metG – Methionine--tRNA ligase, Pseudomonas aeruginosa [Q9HYC7]

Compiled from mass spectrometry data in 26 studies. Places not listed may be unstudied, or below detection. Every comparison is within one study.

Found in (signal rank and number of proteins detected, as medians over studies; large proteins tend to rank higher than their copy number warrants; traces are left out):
cultured cells (Pseudomonas aeruginosa with Pseudomonas phage WCHPA-P1) | no. 190 of 3400 (1 study)
cultured cells (Pseudomonas aeruginosa with Pseudomonas phage phiKZ) | no. 190 of 3000 (2 studies, 150 to 220)
pellicle biofilm | no. 170 of 1800 (1 study)
cultured cells | no. 270 of 2600 (21 studies, middle half 230 to 330)
intracellular in epithelial cells (Pseudomonas aeruginosa with Homo sapiens) | no. 600 of 4200 (1 study)

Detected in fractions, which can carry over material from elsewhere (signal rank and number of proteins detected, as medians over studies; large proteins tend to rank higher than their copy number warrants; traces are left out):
cultured cells, cell surface | no. 270 of 930 (1 study)
cultured cells, soluble fraction | no. 450 of 2200 (1 study)
cultured cells, membranes | no. 760 of 3600 (1 study)

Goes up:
nutrient-replete growth vs 48 h nitrogen starvation, in Pseudomonas aeruginosa UCBPP-PA14 cells in MOPS minimal medium: 1.6x (n=4)

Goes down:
carbenicillin (4 h) vs untreated 4 h control, in Pseudomonas aeruginosa clinical isolate LESB58 grown in cation-adjusted Mueller-Hinton broth: 1.6x (n=4)